**Fructose-6-phosphate aldolase (fsa) in Klebsiella pneumoniae [A6TGD7]**

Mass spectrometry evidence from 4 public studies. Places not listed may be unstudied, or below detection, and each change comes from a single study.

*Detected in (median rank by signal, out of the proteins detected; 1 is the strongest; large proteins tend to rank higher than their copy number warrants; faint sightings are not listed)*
cultured cells; rank 790 of 1700 (4 studies, 730 to 1000)

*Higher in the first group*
human serum vs RPMI 1640 medium (2 h) — Klebsiella pneumoniae strain 03-311-0071 bacterial cultures — 15-fold (n=6)
human serum vs RPMI 1640 medium (2 h) — Klebsiella pneumoniae strain AJ055 bacterial cultures — 14-fold (n=6)
PaDBS1R1 (5.8 µmol/L) vs untreated, in sensitive strain — PaDBS1R1-sensitive Klebsiella pneumoniae grown in LB medium — 2.1-fold (n=3)

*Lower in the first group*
resistant vs sensitive strain, both grown with 5.8 µmol/L PaDBS1R1 — PaDBS1R1-resistant Klebsiella pneumoniae grown in LB medium vs PaDBS1R1-sensitive Klebsiella pneumoniae grown in LB medium — 2.9-fold (n=3)